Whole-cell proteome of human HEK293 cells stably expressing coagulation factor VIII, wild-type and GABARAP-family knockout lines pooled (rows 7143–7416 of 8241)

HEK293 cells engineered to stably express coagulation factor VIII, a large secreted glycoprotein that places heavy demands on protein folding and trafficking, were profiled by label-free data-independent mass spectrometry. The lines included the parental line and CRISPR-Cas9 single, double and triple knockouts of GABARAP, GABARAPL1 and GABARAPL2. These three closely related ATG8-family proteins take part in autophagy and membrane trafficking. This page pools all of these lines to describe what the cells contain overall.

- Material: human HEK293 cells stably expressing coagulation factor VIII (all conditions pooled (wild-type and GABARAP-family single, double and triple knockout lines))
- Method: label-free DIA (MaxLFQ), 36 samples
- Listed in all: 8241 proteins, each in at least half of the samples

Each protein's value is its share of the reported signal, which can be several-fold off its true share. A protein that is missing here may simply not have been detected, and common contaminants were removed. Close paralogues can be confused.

Gene name	Protein	Abundance (ppm)	Detected in
RAB3IL1	Guanine nucleotide exchange factor for Rab-3A	3.7	36/36
POLK	DNA polymerase kappa	3.7	36/36
PTTG1IP	Pituitary tumor-transforming gene 1 protein-interacting protein	3.7	27/36
KSR1	Kinase suppressor of Ras 1	3.7	36/36
INA	Alpha-internexin	3.6	30/36
CEP170B	Centrosomal protein of 170 kDa protein B	3.6	36/36
TTC12	Tetratricopeptide repeat protein 12	3.6	36/36
CNTN1	Contactin-1	3.6	35/36
MSL2	E3 ubiquitin-protein ligase MSL2	3.6	36/36
DCAF10	DDB1- and CUL4-associated factor 10	3.6	36/36
GPRIN1	G protein-regulated inducer of neurite outgrowth 1	3.6	36/36
KBTBD8	Kelch repeat and BTB domain-containing protein 8	3.6	34/36
ADCY3	Adenylate cyclase type 3	3.6	36/36
GALNT4	Polypeptide N-acetylgalactosaminyltransferase 4	3.6	36/36
ANKRD44	Serine/threonine-protein phosphatase 6 regulatory ankyrin repeat subunit B	3.6	36/36
COQ4	Ubiquinone biosynthesis protein COQ4 homolog, mitochondrial	3.6	32/36
ZNF45	Zinc finger protein 45	3.6	32/36
KLRG2	Killer cell lectin-like receptor subfamily G member 2	3.6	31/36
MEX3D	RNA-binding protein MEX3D	3.6	36/36
TRANK1	TPR and ankyrin repeat-containing protein 1	3.6	36/36
DCLK1	Serine/threonine-protein kinase DCLK1	3.6	36/36
MAD2L1BP	MAD2L1-binding protein	3.6	35/36
SLC9A1	Sodium/hydrogen exchanger 1	3.6	36/36
FUT11	GDP-fucose protein O-fucosyltransferase 4	3.6	36/36
KLHL15	Kelch-like protein 15	3.6	36/36
C5orf24	UPF0461 protein C5orf24	3.6	35/36
RAPGEF2	Rap guanine nucleotide exchange factor 2	3.6	36/36
NR2F1	COUP transcription factor 1	3.6	36/36
ERCC8	DNA excision repair protein ERCC-8	3.6	36/36
NEXN	Nexilin	3.6	36/36
SDHAF1	Succinate dehydrogenase assembly factor 1, mitochondrial	3.6	36/36
HOXC4	Homeobox protein Hox-C4	3.6	36/36
GCNT1	Beta-1,3-galactosyl-O-glycosyl-glycoprotein beta-1,6-N-acetylglucosaminyltransferase	3.5	33/36
ABHD13	Protein ABHD13	3.5	35/36
FAM53C	Protein FAM53C	3.5	36/36
SLC5A6	Sodium-dependent multivitamin transporter	3.5	35/36
DLX1	Homeobox protein DLX-1	3.5	36/36
SMPDL3A	Cyclic GMP-AMP phosphodiesterase SMPDL3A	3.5	36/36
DPY19L3	Protein C-mannosyl-transferase DPY19L3	3.5	36/36
MPV17	Mitochondrial inner membrane protein Mpv17	3.5	35/36
NET1	Neuroepithelial cell-transforming gene 1 protein	3.5	36/36
CORO2A	Coronin-2A	3.5	36/36
CSNK1G1	Casein kinase I isoform gamma-1	3.5	36/36
ULBP2	UL16-binding protein 2	3.5	36/36
FBXL4	F-box/LRR-repeat protein 4	3.5	32/36
SLAIN1	SLAIN motif-containing protein 1	3.5	36/36
SAMD9	Sterile alpha motif domain-containing protein 9	3.5	36/36
MAP2K5	Dual specificity mitogen-activated protein kinase kinase 5	3.5	36/36
CCDC32	Coiled-coil domain-containing protein 32	3.5	36/36
SLC25A44	Solute carrier family 25 member 44	3.5	36/36
GNB5	Guanine nucleotide-binding protein subunit beta-5	3.5	36/36
PDE5A	cGMP-specific 3',5'-cyclic phosphodiesterase	3.5	36/36
RTEL1	Regulator of telomere elongation helicase 1	3.5	36/36
ATL3	Atlastin-3	3.5	36/36
OPTN	Optineurin	3.5	36/36
RASSF5	Ras association domain-containing protein 5	3.5	36/36
BLZF1	Golgin-45	3.5	36/36
HEXIM2	Protein HEXIM2	3.5	36/36
APBA3	Amyloid-beta A4 precursor protein-binding family A member 3	3.5	33/36
TTC31	Tetratricopeptide repeat protein 31	3.5	36/36
CDKL5	Cyclin-dependent kinase-like 5	3.5	36/36
ACD	Adrenocortical dysplasia protein homolog	3.5	33/36
ZNF189	Zinc finger protein 189	3.5	36/36
CNTRL	Centriolin	3.5	36/36
ATXN1L	Ataxin-1-like	3.5	36/36
NIN	Ninein	3.4	36/36
FAM193B	Protein FAM193B	3.4	36/36
TMEM219	Insulin-like growth factor-binding protein 3 receptor	3.4	36/36
PTOV1	Prostate tumor-overexpressed gene 1 protein	3.4	36/36
BCL2L1	Bcl-2-like protein 1	3.4	36/36
OBI1	ORC ubiquitin ligase 1	3.4	36/36
MICAL2	[F-actin]-monooxygenase MICAL2	3.4	32/36
ZNF446	Zinc finger protein 446	3.4	36/36
KRIT1	Krev interaction trapped protein 1	3.4	36/36
CINP	Cyclin-dependent kinase 2-interacting protein	3.4	36/36
MGAT5	Alpha-1,6-mannosylglycoprotein 6-beta-N-acetylglucosaminyltransferase A	3.4	36/36
STN1	CST complex subunit STN1	3.4	33/36
ARID4A	AT-rich interactive domain-containing protein 4A	3.4	35/36
EHBP1L1	EH domain-binding protein 1-like protein 1	3.4	35/36
SMYD2	N-lysine methyltransferase SMYD2	3.4	36/36
TEX2	Testis-expressed protein 2	3.4	36/36
FCSK	L-fucose kinase	3.4	36/36
NBR1	Next to BRCA1 gene 1 protein	3.4	36/36
AP1S3	AP-1 complex subunit sigma-3	3.4	36/36
TRIM44	Tripartite motif-containing protein 44	3.4	36/36
ZC3H3	Zinc finger CCCH domain-containing protein 3	3.4	36/36
SETD6	N-lysine methyltransferase SETD6	3.4	36/36
AADAT	Kynurenine/alpha-aminoadipate aminotransferase, mitochondrial	3.4	34/36
BCL9L	B-cell CLL/lymphoma 9-like protein	3.4	35/36
KIF13A	Kinesin-like protein KIF13A	3.4	36/36
PDSS1	All trans-polyprenyl-diphosphate synthase PDSS1	3.4	36/36
JOSD2	Josephin-2	3.4	36/36
ASL	Argininosuccinate lyase	3.4	36/36
TCEA2	Transcription elongation factor A protein 2	3.4	36/36
MTCL1	Microtubule cross-linking factor 1	3.4	32/36
ZNF664	Zinc finger protein 664	3.4	35/36
ZNF614	Zinc finger protein 614	3.4	36/36
KLF13	Krueppel-like factor 13	3.4	36/36
DOLK	Dolichol kinase	3.4	34/36
SUGCT	Succinyl-CoA:glutarate CoA-transferase	3.4	35/36
ZDHHC18	Palmitoyltransferase ZDHHC18	3.4	36/36
ADAT1	tRNA-specific adenosine deaminase 1	3.4	30/36
BCHE	Cholinesterase	3.4	35/36
AMD1	S-adenosylmethionine decarboxylase proenzyme	3.3	34/36
HPS5	BLOC-2 complex member HPS5	3.3	36/36
GLRX2	Glutaredoxin-2, mitochondrial	3.3	28/36
RPGR	X-linked retinitis pigmentosa GTPase regulator	3.3	36/36
WDR46	WD repeat-containing protein 46	3.3	36/36
PTPRU	Receptor-type tyrosine-protein phosphatase U	3.3	36/36
MAP9	Microtubule-associated protein 9	3.3	36/36
AFAP1	Actin filament-associated protein 1	3.3	36/36
CYTH3	Cytohesin-3	3.3	35/36
BRD1	Bromodomain-containing protein 1	3.3	36/36
DOCK4	Dedicator of cytokinesis protein 4	3.3	36/36
RNF170	E3 ubiquitin-protein ligase RNF170	3.3	36/36
COX18	Cytochrome c oxidase assembly protein COX18, mitochondrial	3.3	36/36
FUNDC1	FUN14 domain-containing protein 1	3.3	35/36
TMEM128	Transmembrane protein 128	3.3	31/36
TNFRSF10D	Tumor necrosis factor receptor superfamily member 10D	3.3	33/36
STRADB	STE20-related kinase adapter protein beta	3.3	31/36
ANKRD30B	Ankyrin repeat domain-containing protein 30B	3.3	26/36
ZNF526	Zinc finger protein 526	3.3	36/36
TAF1A	TATA box-binding protein-associated factor RNA polymerase I subunit A	3.3	36/36
ASTE1	Single-strand DNA endonuclease ASTE1	3.3	34/36
DCAF15	DDB1- and CUL4-associated factor 15	3.3	36/36
TAX1BP1	Tax1-binding protein 1	3.3	36/36
ODF2	Outer dense fiber protein 2	3.3	36/36
ZNF652	Zinc finger protein 652	3.3	36/36
EIF2AK1	Eukaryotic translation initiation factor 2-alpha kinase 1	3.3	36/36
ATN1	Atrophin-1	3.3	36/36
RFXANK	DNA-binding protein RFXANK	3.3	36/36
ACTN2	Alpha-actinin-2	3.3	32/36
PPP2R5B	Serine/threonine-protein phosphatase 2A 56 kDa regulatory subunit beta isoform	3.3	32/36
AFF1	AF4/FMR2 family member 1	3.3	36/36
ZNF358	Zinc finger protein 358	3.3	36/36
MAN2B2	Epididymis-specific alpha-mannosidase	3.2	36/36
ZNF639	Zinc finger protein 639	3.2	36/36
SLC27A2	Long-chain fatty acid transport protein 2	3.2	35/36
CISD3	CDGSH iron-sulfur domain-containing protein 3, mitochondrial	3.2	36/36
WASF3	Actin-binding protein WASF3	3.2	36/36
NEIL2	Endonuclease 8-like 2	3.2	36/36
DMTN	Dematin	3.2	31/36
C9orf72	Guanine nucleotide exchange factor C9orf72	3.2	36/36
SGO1	Shugoshin 1	3.2	27/36
KLHL12	Kelch-like protein 12	3.2	36/36
LRRC8D	Volume-regulated anion channel subunit LRRC8D	3.2	36/36
FBXO33	F-box only protein 33	3.2	36/36
CDC37L1	Hsp90 co-chaperone Cdc37-like 1	3.2	35/36
TRIM13	E3 ubiquitin-protein ligase TRIM13	3.2	35/36
CTBS	Di-N-acetylchitobiase	3.2	29/36
DIPK1A	Divergent protein kinase domain 1A	3.2	22/36
USP54	Ubiquitin carboxyl-terminal hydrolase 54	3.2	36/36
SLC39A1	Zinc transporter ZIP1	3.2	36/36
CCDC85B	Coiled-coil domain-containing protein 85B	3.2	34/36
EIF2AK3	Eukaryotic translation initiation factor 2-alpha kinase 3	3.1	36/36
GLYCTK	Glycerate kinase	3.1	29/36
SRGAP1	SLIT-ROBO Rho GTPase-activating protein 1	3.1	36/36
CRYL1	Lambda-crystallin homolog	3.1	28/36
DNAJC25	DnaJ homolog subfamily C member 25	3.1	36/36
GEN1	Flap endonuclease GEN homolog 1	3.1	36/36
FRRS1	Ferric-chelate reductase 1	3.1	36/36
GK5	Glycerol kinase 5	3.1	36/36
BMPR2	Bone morphogenetic protein receptor type-2	3.1	25/36
CGNL1	Cingulin-like protein 1	3.1	36/36
ABCC5	ATP-binding cassette sub-family C member 5	3.1	36/36
ITPKC	Inositol-trisphosphate 3-kinase C	3.1	36/36
LMCD1	LIM and cysteine-rich domains protein 1	3.1	33/36
STARD4	StAR-related lipid transfer protein 4	3.1	35/36
SECISBP2	Selenocysteine insertion sequence-binding protein 2	3.1	36/36
FANCA	Fanconi anemia group A protein	3.1	36/36
PPP1R3D	Protein phosphatase 1 regulatory subunit 3D	3.1	35/36
AKAP5	A-kinase anchor protein 5	3.1	36/36
SPICE1	Spindle and centriole-associated protein 1	3.1	36/36
MORC4	MORC family CW-type zinc finger protein 4	3.1	36/36
PACS2	Phosphofurin acidic cluster sorting protein 2	3.1	36/36
TRMT44	Probable tRNA (uracil-O(2)-)-methyltransferase	3.1	35/36
EPC2	Enhancer of polycomb homolog 2	3.1	36/36
ALKBH6	Probable RNA/DNA demethylase ALKBH6	3.1	33/36
KANSL1	KAT8 regulatory NSL complex subunit 1	3.1	36/36
ULK1	Serine/threonine-protein kinase ULK1	3.1	36/36
FOXP2	Forkhead box protein P2	3.1	31/36
MAST3	Microtubule-associated serine/threonine-protein kinase 3	3.1	36/36
MSL3	MSL complex subunit 3	3.1	36/36
OSBPL5	Oxysterol-binding protein-related protein 5	3.1	36/36
MON1B	Vacuolar fusion protein MON1 homolog B	3.1	36/36
AZI2	5-azacytidine-induced protein 2	3.1	36/36
TBC1D12	TBC1 domain family member 12	3.1	36/36
NFIX	Nuclear factor 1 X-type	3.1	36/36
ZNF865	Zinc finger protein 865	3	36/36
UBR3	E3 ubiquitin-protein ligase UBR3	3	36/36
NSD1	Histone-lysine N-methyltransferase, H3 lysine-36 specific	3	36/36
C16orf96	Uncharacterized protein C16orf96	3	36/36
SGO2	Shugoshin 2	3	36/36
TENM3	Teneurin-3	3	36/36
TMEM67	Meckelin	3	36/36
ZNF589	Zinc finger protein 589	3	36/36
PAM	Peptidyl-glycine alpha-amidating monooxygenase	3	36/36
ZBTB34	Zinc finger and BTB domain-containing protein 34	3	36/36
ADCY6	Adenylate cyclase type 6	3	35/36
KCTD6	BTB/POZ domain-containing protein KCTD6	3	36/36
CHD9	Chromodomain-helicase-DNA-binding protein 9	3	36/36
EPHX4	Epoxide hydrolase 4	3	35/36
FBXO6	F-box only protein 6	3	36/36
KIZ	Centrosomal protein kizuna	3	36/36
FZD2	Frizzled-2	3	36/36
NEIL3	Endonuclease 8-like 3	3	36/36
MLF1	Myeloid leukemia factor 1	3	36/36
NRP1	Neuropilin-1	3	36/36
MPHOSPH9	M-phase phosphoprotein 9	3	36/36
TBC1D31	TBC1 domain family member 31	3	36/36
RANBP17	Ran-binding protein 17	3	33/36
SLC35B1	Solute carrier family 35 member B1	3	35/36
DEPDC7	DEP domain-containing protein 7	3	36/36
CCM2	Cerebral cavernous malformations 2 protein	3	36/36
ITGB3BP	Centromere protein R	3	36/36
HACE1	E3 ubiquitin-protein ligase HACE1	3	36/36
TRPC4AP	Short transient receptor potential channel 4-associated protein	3	36/36
STC2	Stanniocalcin-2	3	32/36
POMT2	Protein O-mannosyl-transferase 2	3	36/36
RAD51B	DNA repair protein RAD51 homolog 2	3	36/36
PFKFB4	6-phosphofructo-2-kinase/fructose-2,6-bisphosphatase 4	3	35/36
PRELID3B	PRELI domain containing protein 3B	3	36/36
GMIP	GEM-interacting protein	2.9	36/36
PJA1	E3 ubiquitin-protein ligase Praja-1	2.9	36/36
H2AX	Histone H2AX	2.9	34/36
SLC25A28	Mitoferrin-2	2.9	36/36
HOMEZ	Homeobox and leucine zipper protein Homez	2.9	34/36
CEP162	Centrosomal protein of 162 kDa	2.9	34/36
SYTL1	Synaptotagmin-like protein 1	2.9	28/36
MRTFA	Myocardin-related transcription factor A	2.9	36/36
TWSG1	Twisted gastrulation protein homolog 1	2.9	35/36
C9orf85	Uncharacterized protein C9orf85	2.9	35/36
MTERF2	Transcription termination factor 2, mitochondrial	2.9	29/36
ABHD17B	Alpha/beta hydrolase domain-containing protein 17B	2.9	35/36
TMEM94	Transmembrane protein 94	2.9	35/36
VPS13B	Intermembrane lipid transfer protein VPS13B	2.9	36/36
WHR1	Winged helix repair factor 1	2.9	36/36
RASA3	Ras GTPase-activating protein 3	2.9	36/36
TMEM268	Transmembrane protein 268	2.9	34/36
ZNF195	Zinc finger protein 195	2.9	36/36
VSNL1	Visinin-like protein 1	2.9	21/36
DSE	Dermatan-sulfate epimerase	2.9	35/36
ATXN7	Ataxin-7	2.9	36/36
MAP3K6	Mitogen-activated protein kinase kinase kinase 6	2.9	36/36
PHLPP2	PH domain leucine-rich repeat-containing protein phosphatase 2	2.9	29/36
MIGA1	Mitoguardin 1	2.9	36/36
SIK2	Serine/threonine-protein kinase SIK2	2.9	36/36
COL9A3	Collagen alpha-3(IX) chain	2.9	35/36
EFNB3	Ephrin-B3	2.9	34/36
PRXL2C	Peroxiredoxin-like 2C	2.9	36/36
DENND1A	DENN domain-containing protein 1A	2.9	36/36
C6orf89	Bombesin receptor-activated protein C6orf89	2.9	36/36
TANK	TRAF family member-associated NF-kappa-B activator	2.9	36/36
WNT5A	Protein Wnt-5a	2.9	32/36
LIPT2	Octanoyl-[acyl-carrier-protein]:protein N-octanoyltransferase LIPT2, mitochondrial	2.9	36/36
SALL2	Sal-like protein 2	2.9	36/36
RAB4B	Ras-related protein Rab-4B	2.9	36/36
CDCA7	Cell division cycle-associated protein 7	2.8	36/36
AMOTL2	Angiomotin-like protein 2	2.8	36/36
AP5B1	AP-5 complex subunit beta-1	2.8	36/36
MSANTD7	Myb/SANT-like DNA-binding domain-containing protein 7	2.8	34/36
PBX3	Pre-B-cell leukemia transcription factor 3	2.8	36/36
SLC6A8	Sodium- and chloride-dependent creatine transporter 1	2.8	33/36
LAMA5	Laminin subunit alpha-5	2.8	36/36
TMEM129	E3 ubiquitin-protein ligase TM129	2.8	33/36
ZNF32	Zinc finger protein 32	2.8	35/36
PLCB1	1-phosphatidylinositol 4,5-bisphosphate phosphodiesterase beta-1	2.8	36/36
ARHGEF6	Rho guanine nucleotide exchange factor 6	2.8	35/36
NFIB	Nuclear factor 1 B-type	2.8	36/36
THAP4	Peroxynitrite isomerase THAP4	2.8	36/36
DNAL1	Dynein axonemal light chain 1	2.8	33/36
LZTS1	Leucine zipper putative tumor suppressor 1	2.8	24/36
LTO1	Protein LTO1 homolog	2.8	36/36
WDFY2	WD repeat and FYVE domain-containing protein 2	2.8	35/36